== Ciliary microtubule inner protein 2A (Cimip2a), Rattus norvegicus [Q4QR77] ==

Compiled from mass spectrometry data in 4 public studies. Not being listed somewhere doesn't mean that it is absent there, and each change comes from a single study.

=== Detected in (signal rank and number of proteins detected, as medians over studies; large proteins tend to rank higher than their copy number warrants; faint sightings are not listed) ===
* testis	rank 1600 of 2900 (3 studies, 1100 to 2200)
* lung	rank 2500 of 5100 (1 study)

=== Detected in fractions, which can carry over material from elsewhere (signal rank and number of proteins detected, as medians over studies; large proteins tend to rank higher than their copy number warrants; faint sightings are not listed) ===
* spermatids, manchette	rank 93 of 1700 (1 study)

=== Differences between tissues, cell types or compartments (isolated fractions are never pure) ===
* Rattus norvegicus | testis vs liver, both fresh frozen | quantified only in testis frozen (n=4)
* Rattus norvegicus | testis vs kidney | quantified only in testis (n=4)